== Malondialdehyde ==

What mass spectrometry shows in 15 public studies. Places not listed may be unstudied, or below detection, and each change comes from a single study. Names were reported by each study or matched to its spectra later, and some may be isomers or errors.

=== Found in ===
* prostate cancer cell lines (Homo sapiens); 2 studies
* stomach cancer cell lines (Homo sapiens); 2 studies
* thyroid cancer cells (Homo sapiens); 2 studies
* urinary tract cancer cells (Homo sapiens); 2 studies
* blood plasma (Homo sapiens); 2 studies
* heart (Mus musculus); 2 studies
* head (Drosophila melanogaster); 1 study
* autonomic ganglia cancer cell lines (Homo sapiens); 1 study
* biliary tract cancer cell lines (Homo sapiens); 1 study
* bone cancer cell lines (Homo sapiens); 1 study
* breast cancer cell lines (Homo sapiens); 1 study
* central nervous system cancer cell lines (Homo sapiens); 1 study
* endometrium cancer cell lines (Homo sapiens); 1 study
* haematopoietic and lymphoid cancer cell lines (Homo sapiens); 1 study
* kidney cancer cell lines (Homo sapiens); 1 study
* large intestine cancer cell lines (Homo sapiens); 1 study
* liver cancer cell lines (Homo sapiens); 1 study
* lung cancer cell lines (Homo sapiens); 1 study
* esophagus cancer cell lines (Homo sapiens); 1 study
* ovary cancer cell lines (Homo sapiens); 1 study
* pancreas cancer cell lines (Homo sapiens); 1 study
* pleura cancer cell lines (Homo sapiens); 1 study
* salivary gland cancer cell lines (Homo sapiens); 1 study
* skin cancer cell lines (Homo sapiens); 1 study
* soft tissue cancer cell lines (Homo sapiens); 1 study
* upper aerodigestive tract cancer cell lines (Homo sapiens); 1 study
* neuroblastoma cell lines (Homo sapiens); 1 study
* osteosarcoma cell lines (Homo sapiens); 1 study
* ovarian cancer cell lines (Homo sapiens); 1 study
* pancreatic cancer cell lines (Homo sapiens); 1 study
* soft tissue sarcoma cells (Homo sapiens); 1 study
* upper aerodigestive cancer cells (Homo sapiens); 1 study
* feces (Homo sapiens); 1 study
* vitreous humor (Homo sapiens); 1 study
* MDA-MB-231 cells (Homo sapiens); 1 study
* liver (Mus musculus); 1 study
* CD4+ T cells (Mus musculus); 1 study
* tadpole (Xenopus tropicalis); 1 study

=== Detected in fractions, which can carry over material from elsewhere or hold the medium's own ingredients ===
* culture medium (Homo sapiens); 1 study
* cultured cells, culture medium (Veillonella parvula); 1 study

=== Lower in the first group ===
* exclusive enteral nutrition diet vs omnivore diet [stool of healthy adult volunteers]: 2.6x (n=10)